== Staphylococcus aureus DUF393 domain-containing protein (SAUSA300_2093) ==

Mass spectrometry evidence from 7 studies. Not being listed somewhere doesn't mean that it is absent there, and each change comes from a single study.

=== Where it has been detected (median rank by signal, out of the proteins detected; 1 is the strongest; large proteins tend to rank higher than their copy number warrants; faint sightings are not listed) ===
- cultured cells  rank 700 of 1400 (6 studies, 540 to 900)

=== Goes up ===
- 500 µM 2,2-dipyridyl (6 h) vs untreated — Staphylococcus aureus USA300 LAC wild-type cells grown in TSB — 1.5× (n=3)
- 6 h vs 3 h of growth — cells of Staphylococcus aureus USA300 LAC grown in TSB — 1.6× (n=4)
- 16 h vs 3 h of growth — cells of Staphylococcus aureus USA300 LAC grown in TSB — 2.2× (n=4)

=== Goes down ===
- 6 µM L15 (5 h) vs DMSO — Staphylococcus aureus USA300 Lac (JE2) cells — 3.5× (n=4)
- 6 h vs 3 h of growth — secreted proteins from Staphylococcus aureus USA300 LAC cultures grown in TSB — 2× (n=4)

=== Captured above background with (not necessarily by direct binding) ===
- probe Cl-PM-P1 10 µM vs DMSO — probe-labelled Staphylococcus aureus USA300 cells, avidin pull-down — 13× (n=4)